Title: CELE_F59A2.5 (L antigen family member 3), Caenorhabditis elegans [Q21019]

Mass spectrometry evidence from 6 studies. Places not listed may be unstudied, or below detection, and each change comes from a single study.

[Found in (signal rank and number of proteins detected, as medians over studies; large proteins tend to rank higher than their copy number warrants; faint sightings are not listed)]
whole organism | no. 1700 of 5200 (2 studies, 1600 to 1900)
whole body | no. 3300 of 5100 (3 studies, 2900 to 3400)

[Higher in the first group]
UV-B (60 mJ/cm2, 6 h) vs mock treatment, in whole L1 larvae of Caenorhabditis elegans (wild type N2): 1.8x (n=5)
UV-B (60 mJ/cm2, 6 h) vs mock treatment, in whole L1 larvae of Caenorhabditis elegans lin-52(n771) mutants: 1.8x (n=5)
ncl-1 RNAi vs control RNAi at adult day 12, in whole adult Caenorhabditis elegans worms fed E. coli HT115: 1.5x (n=5)